## Saccharomyces cerevisiae NUP116 (Nucleoporin NUP116/NSP116) [Q02630]

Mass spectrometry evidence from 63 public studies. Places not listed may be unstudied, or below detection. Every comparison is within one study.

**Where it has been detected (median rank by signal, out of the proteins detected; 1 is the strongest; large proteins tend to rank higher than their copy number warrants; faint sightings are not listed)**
  cultured cells [rank 1500 of 3500 (53 studies, middle half 1200 to 1900)]
  colonies [rank 1500 of 2500 (1 study)]
  meiotic cells [rank 1600 of 2600 (1 study)]

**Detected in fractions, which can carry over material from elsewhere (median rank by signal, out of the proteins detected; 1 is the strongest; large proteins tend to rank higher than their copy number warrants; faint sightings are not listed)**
  cultured cells, chromatin [rank 370 of 4300 (2 studies, 350 to 390)]
  cultured cells, 6,000 g pellet [rank 360 of 4000 (1 study)]
  cultured cells, crude membranes [rank 460 of 3500 (1 study)]
  cultured cells, 3,000 g pellet [rank 610 of 3900 (1 study)]
  cultured cells, mitochondria [rank 540 of 3000 (1 study)]
  cultured cells, 1,000 g pellet [rank 880 of 3900 (1 study)]
  cultured cells, insoluble fraction [rank 930 of 3200 (1 study)]
  cultured cells, 12,000 g pellet [rank 1000 of 3600 (1 study)]

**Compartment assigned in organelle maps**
  nuclear envelope [yeast cells]
  nucleus [yeast cells]

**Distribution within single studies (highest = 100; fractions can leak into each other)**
  fractions of cultured cells: crude membranes 100, whole 64, carbonate-washed membranes 40, ER membranes, Rtn1 immunoisolation 27
  fractions of cultured cells: 6,000 g pellet 100, 3,000 g pellet 66, 1,000 g pellet 37, 12,000 g pellet 23, down to 24,000 g pellet 3

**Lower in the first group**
  Zeocin vs untreated, in wild-type cells, in chromatin fraction of alpha-factor G1-arrested Saccharomyces cerevisiae cells: 2.9-fold (n=3)
  42 °C for 60 min vs 25 °C, Hsf1-depleted Msn2/4-deleted cells, in Saccharomyces cerevisiae cells: 2-fold (n=3)
  37 °C for 60 min vs 25 °C, Hsf1-depleted Msn2/4-deleted cells, in Saccharomyces cerevisiae cells: 1.6-fold (n=3)
  42 °C for 30 min vs 25 °C, Hsf1-depleted Msn2/4-deleted cells, in Saccharomyces cerevisiae anchor-away strain cells: 1.6-fold (n=3)

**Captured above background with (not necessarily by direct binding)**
  Pwp2-GFP pull-down vs GFP alone, both with empty vector, in GFP-Trap pull-downs from baker's yeast cells: quantified only in Pwp2 ev (n=4)

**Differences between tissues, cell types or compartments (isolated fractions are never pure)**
  pellet vs supernatant fraction, unstressed, in high-speed sedimentation fractions of cross-linked lysate of Saccharomyces cerevisiae cells expressing Myc-tagged Tpk3: 4.9-fold higher (n=3)
  Elo3-isolated ER membranes vs whole cell lysate, in Saccharomyces cerevisiae cells expressing Elo3 bait grown in SCD complete medium: 1.4-fold lower (n=3)
  Rtn1-isolated ER membranes vs whole cell lysate, in Saccharomyces cerevisiae cells expressing Rtn1 bait grown in SCD complete medium: 1.5-fold lower (n=3)

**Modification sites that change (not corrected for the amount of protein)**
  S886 phosphorylation (Q02630): 8 days of starvation vs exponential growth, both untreated, in Saccharomyces cerevisiae cells grown in SD medium: quantified only in day 8 untreated (n=3)